**Dmel\CG7470 (Delta-1-pyrroline-5-carboxylate synthase) in Drosophila melanogaster**

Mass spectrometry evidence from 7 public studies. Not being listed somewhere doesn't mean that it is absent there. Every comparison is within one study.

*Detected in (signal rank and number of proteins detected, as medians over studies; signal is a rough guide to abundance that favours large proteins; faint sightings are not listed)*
  head  #120 of 4600 (2 studies, 110 to 120)
  midgut  #110 of 1400 (2 studies, 50 to 170)

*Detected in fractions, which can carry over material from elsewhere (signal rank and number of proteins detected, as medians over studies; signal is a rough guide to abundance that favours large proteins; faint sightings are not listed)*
  brain, mitochondria  #440 of 2000 (1 study)

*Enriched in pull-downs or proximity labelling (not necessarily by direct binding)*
  NeutrAvidin pull-downs of biotinylated proteins from fat body of Drosophila melanogaster larvae 6 h after wing imaginal disc ablation; Golgi Mgat2-TurboID vs cytosolic V5-TurboID labeling: 3× (n=3)
  NeutrAvidin pull-downs of biotinylated proteins from fat body of Drosophila melanogaster larvae 6 h after wing imaginal disc ablation; ER BirA*G3-ER vs cytosolic V5-TurboID labeling: 2.6× (n=3)
  NeutrAvidin pull-downs of biotinylated proteins from fat body of Drosophila melanogaster larvae 0 h after wing imaginal disc ablation; Golgi Mgat2-TurboID vs cytosolic V5-TurboID labeling: 2.7× (n=3)

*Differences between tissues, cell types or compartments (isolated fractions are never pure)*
  Drosophila melanogaster; jump muscle vs flight muscle: 2.1× lower (n=2)